# Megf8 Multiple epidermal growth factor-like domains protein 8 in Mus musculus [P60882]

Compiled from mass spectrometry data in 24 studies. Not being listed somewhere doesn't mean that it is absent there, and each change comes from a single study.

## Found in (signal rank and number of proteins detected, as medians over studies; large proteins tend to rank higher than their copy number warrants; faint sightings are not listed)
- frontal cortex; no. 1800 of 4200 (1 study)
- cerebral cortex; no. 2900 of 5500 (2 studies, 1500 to 4400)
- cortical neurons; no. 3300 of 6700 (2 studies, 3200 to 3400)
- podocytes; no. 3600 of 7400 (1 study)
- cortical neurons (Mus musculus with West Nile virus); no. 3100 of 4800 (1 study)
- hippocampus; no. 3000 of 4500 (3 studies, 2500 to 4300)
- blood myeloid cells; no. 3600 of 6000 (1 study)
- hippocampal neurons; no. 4600 of 8000 (1 study)
- cortex; no. 4200 of 6700 (1 study)
- brain; no. 5200 of 7600 (4 studies, 4200 to 5900)
- striatum; no. 5700 of 8800 (1 study)
- glomeruli; no. 6400 of 9700 (1 study)
- thalamus; no. 6100 of 8800 (1 study)
- primary neurons; no. 6400 of 9200 (1 study)

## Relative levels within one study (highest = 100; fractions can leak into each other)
- fractions of 4T1 cells: motile vesicles 100, small extracellular vesicles 26, blebbisomes 25, 2800 g pellet 22, down to large extracellular vesicles 15

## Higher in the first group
- Compound 27 Elovl1 inhibitor (7 days) vs vehicle — membrane fraction of bone marrow cells from INR leukemic mice co-cultured with bone marrow endothelial cells — 1.5-fold (n=3)
- IL-4 vs untreated — cultured primary mouse mast cells — 2.5-fold (n=4)
- IgE and IL-4 vs untreated — cultured primary mouse mast cells — 4.4-fold (n=4)

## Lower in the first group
- Ndufs4 knockout vs non-targeting control — allograft tumors of mouse melanoma cells grown in C57BL/6 mice — 1.4-fold (n=4)
- zygotene vs leptotene spermatocytes — sorted male germ cells from mouse testis — 1.7-fold (n=3)

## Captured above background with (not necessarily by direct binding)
- TRF2 ChIP vs IgG ChIP — ChIP pull-downs of crosslinked chromatin from mouse R1E embryonic stem cells — quantified only in TRF2 ChIP (n=4)
- TRF2 ChIP vs IgG ChIP — ChIP pull-downs of crosslinked chromatin from mouse liver — quantified only in TRF2 ChIP (n=4)

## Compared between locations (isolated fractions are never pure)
- MoVes vs small EVs — extracellular vesicles from mouse 4T1 breast cancer cells — 4.2-fold higher (n=3)
- MoVes vs large EVs — extracellular vesicles from mouse 4T1 breast cancer cells — 5.4-fold higher (n=3)